## myh7bb Myosin, heavy chain 7B, cardiac muscle, beta b, Danio rerio

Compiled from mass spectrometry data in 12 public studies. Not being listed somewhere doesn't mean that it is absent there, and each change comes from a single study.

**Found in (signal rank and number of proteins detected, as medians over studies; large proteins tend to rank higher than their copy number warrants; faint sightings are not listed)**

• larval trunk | rank 22 of 5700 (1 study)
• ventricle | rank 120 of 5000 (1 study)
• atrium | rank 130 of 5300 (1 study)
• heart | rank 94 of 1200 (1 study)
• embryo | rank 440 of 4600 (2 studies, 29 to 860)
• larva | rank 900 of 3700 (2 studies, 280 to 1500)
• eye | rank 630 of 1700 (2 studies, 180 to 1100)
• endothelial cells | rank 790 of 2000 (1 study)

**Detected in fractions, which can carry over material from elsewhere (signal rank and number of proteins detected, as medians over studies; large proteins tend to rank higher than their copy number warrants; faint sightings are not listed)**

• skeletal muscle, mitochondria | rank 49 of 1100 (1 study)
• heart ventricle, decellularized extracellular matrix | rank 43 of 360 (1 study)

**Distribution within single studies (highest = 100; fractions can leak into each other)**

• fractions of heart ventricle: decellularized extracellular matrix 100

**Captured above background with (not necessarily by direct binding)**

• fully decellularized vs native whole ventricles — ventricles of adult zebrafish hearts — quantified only in fully decellularized (n=3)